EP400P1 – Putative EP400-like protein in Homo sapiens

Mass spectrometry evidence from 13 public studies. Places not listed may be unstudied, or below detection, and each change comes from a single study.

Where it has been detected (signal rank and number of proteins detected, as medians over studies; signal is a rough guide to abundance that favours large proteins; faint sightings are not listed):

• A375 cells | rank 4400 of 7400 (2 studies, 4100 to 4800)
• HEK293T cells | rank 4700 of 7200 (2 studies, 3600 to 5700)
• K562 cells | rank 5000 of 8100 (2 studies)
• SUM159PT cells | rank 4400 of 6400 (1 study)
• Flp-In 293 cells | rank 5300 of 7700 (1 study)
• T-REx-293 cells | rank 5900 of 8900 (1 study)

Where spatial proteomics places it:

• nucleus | HEK293 cells

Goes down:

• human HCC827 lung adenocarcinoma cells; gefitinib-resistant HCC827/GR vs parental HCC827: quantified only in HCC827 parental (n=3)
• human NCI-H929 multiple myeloma cells; KANSL2 overexpression vs empty-vector control: 1.3-fold (n=4)

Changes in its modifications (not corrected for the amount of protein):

• S154 phosphorylation (Q6ZTU2): human ML-1 cells; 10% serum (10 min) vs untreated: 54-fold higher (n=4)